# Acute hepatocyte glucocorticoid receptor knockout versus control in unfed mouse liver at zeitgeber time 12

The glucocorticoid receptor gene (Nr3c1) was deleted acutely in the hepatocytes of adult floxed mice, and control mice of the same genotype received a GFP virus. Livers were collected before feeding, at the start of the dark phase (zeitgeber time 12). The glucocorticoid receptor is a hormone-activated transcription factor that controls many hepatic metabolic genes.

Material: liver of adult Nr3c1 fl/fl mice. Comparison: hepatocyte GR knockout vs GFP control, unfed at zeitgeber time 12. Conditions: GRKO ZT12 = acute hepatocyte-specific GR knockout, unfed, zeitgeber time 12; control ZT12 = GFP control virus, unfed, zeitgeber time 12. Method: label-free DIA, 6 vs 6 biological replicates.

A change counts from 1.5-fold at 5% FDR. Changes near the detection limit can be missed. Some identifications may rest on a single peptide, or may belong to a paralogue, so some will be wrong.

Of 5184 proteins tested, 12 were higher and 13 lower in “GRKO ZT12” than in “control ZT12”.

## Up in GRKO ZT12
{"symbol": "Acaa1b", "accession": "Q8VCH0", "description": "3-ketoacyl-CoA thiolase B, peroxisomal", "factor": "2.5-fold", "consistent replicates": "6/6", "q": 0.009}
{"symbol": "Ca3", "accession": "P16015", "description": "Carbonic anhydrase 3", "factor": "2.3-fold", "consistent replicates": "6/6", "q": 0.01}
{"symbol": "Lgals1", "accession": "P16045", "description": "Galectin-1", "factor": "2.3-fold", "consistent replicates": "6/6", "q": 0.009}
{"symbol": "Acaa1a", "accession": "Q921H8", "description": "3-ketoacyl-CoA thiolase A, peroxisomal", "factor": "2.1-fold", "consistent replicates": "6/6", "q": 0.02}
{"symbol": "Aldh3a2", "accession": "P47740", "description": "Aldehyde dehydrogenase family 3 member A2", "factor": "2-fold", "consistent replicates": "6/6", "q": 0.05}
{"symbol": "Inmt", "accession": "P40936", "description": "Indolethylamine N-methyltransferase", "factor": "1.8-fold", "consistent replicates": "6/6", "q": 0.03}
{"symbol": "Tmem43", "accession": "Q9DBS1", "description": "Transmembrane protein 43", "factor": "1.8-fold", "consistent replicates": "6/6", "q": 0.009}
{"symbol": "Ces1e", "accession": "Q64176", "description": "Carboxylesterase 1E", "factor": "1.7-fold", "consistent replicates": "6/6", "q": 0.03}
{"symbol": "Ddah1", "accession": "Q9CWS0", "description": "N(G),N(G)-dimethylarginine dimethylaminohydrolase 1", "factor": "1.7-fold", "consistent replicates": "6/6", "q": 0.03}
{"symbol": "Ces1c", "accession": "P23953", "description": "Carboxylesterase 1C", "factor": "1.7-fold", "consistent replicates": "6/6", "q": 0.05}
{"symbol": "Ces2e", "accession": "Q8BK48", "description": "Pyrethroid hydrolase Ces2e", "factor": "1.6-fold", "consistent replicates": "6/6", "q": 0.0007}
{"symbol": "Acss3", "accession": "Q14DH7", "description": "Acyl-CoA synthetase short-chain family member 3, mitochondrial", "factor": "1.5-fold", "consistent replicates": "6/6", "q": 0.05}

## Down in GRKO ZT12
{"gene name": "Cyp39a1", "accession": "Q9JKJ9", "protein name": "24-hydroxycholesterol 7-alpha-hydroxylase", "factor": "8-fold", "consistent replicates": "6/6", "q": 0.02}
{"gene name": "Serpina3m", "accession": "Q03734", "protein name": "Serine protease inhibitor A3M", "factor": "3.2-fold", "consistent replicates": "6/6", "q": 0.0008}
{"gene name": "Tat", "accession": "Q8QZR1", "protein name": "Tyrosine aminotransferase", "factor": "2.5-fold", "consistent replicates": "6/6", "q": 0.009}
{"gene name": "Serpina3k", "accession": "P07759", "protein name": "Serine protease inhibitor A3K", "factor": "2.2-fold", "consistent replicates": "6/6", "q": 0.02}
{"gene name": "Serpina3n", "accession": "Q91WP6", "protein name": "Serine protease inhibitor A3N", "factor": "2.2-fold", "consistent replicates": "6/6", "q": 0.003}
{"gene name": "Errfi1", "accession": "Q99JZ7", "protein name": "ERBB receptor feedback inhibitor 1", "factor": "2.1-fold", "consistent replicates": "6/6", "q": 0.0001}
{"gene name": "Sult1d1", "accession": "Q3UZZ6", "protein name": "Sulfotransferase 1 family member D1", "factor": "1.8-fold", "consistent replicates": "6/6", "q": 0.01}
{"gene name": "Fmo5", "accession": "P97872", "protein name": "Flavin-containing monooxygenase 5", "factor": "1.8-fold", "consistent replicates": "6/6", "q": 0.0005}
{"gene name": "Pck1", "accession": "Q9Z2V4", "protein name": "Phosphoenolpyruvate carboxykinase, cytosolic [GTP]", "factor": "1.7-fold", "consistent replicates": "6/6", "q": 0.009}
{"gene name": "Urad", "accession": "Q283N4", "protein name": "2-oxo-4-hydroxy-4-carboxy-5-ureidoimidazoline decarboxylase", "factor": "1.7-fold", "consistent replicates": "6/6", "q": 0.03}
{"gene name": "Gldc", "accession": "Q91W43", "protein name": "Glycine dehydrogenase (decarboxylating), mitochondrial", "factor": "1.7-fold", "consistent replicates": "6/6", "q": 0.0001}
{"gene name": "Egfr", "accession": "Q01279", "protein name": "Epidermal growth factor receptor", "factor": "1.7-fold", "consistent replicates": "6/6", "q": 0.02}
{"gene name": "Sds", "accession": "Q8VBT2", "protein name": "L-serine dehydratase/L-threonine deaminase", "factor": "1.6-fold", "consistent replicates": "6/6", "q": 0.02}

Several well-known glucocorticoid-induced liver proteins are lower in the knockouts: tyrosine aminotransferase (Tat), Pck1, Sds, Errfi1 and Serpina3 family members. Peroxisomal thiolases Acaa1a and Acaa1b and several carboxylesterases are higher. The deletion targets hepatocytes only, so other liver cell types still express the receptor.